== VIT_09s0018g01180 (Uncharacterized protein) in Vitis vinifera ==

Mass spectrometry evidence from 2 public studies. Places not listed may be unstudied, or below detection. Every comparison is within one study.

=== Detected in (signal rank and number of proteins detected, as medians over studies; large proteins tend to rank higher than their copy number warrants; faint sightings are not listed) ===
- leaf (Vitis vinifera with Grapevine red blotch virus)  no. 1700 of 2400 (1 study)
- leaf petiole (Vitis vinifera with Grapevine red blotch virus)  no. 2600 of 4000 (1 study)
- leaf petiole  no. 2700 of 3900 (1 study)

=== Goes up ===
- veraison vs pre-veraison — berry mesocarp of Niagara Rosada grapevine — 2.1× (n=3)

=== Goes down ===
- post-veraison vs veraison — berry mesocarp of Niagara Rosada grapevine — 1.9× (n=3)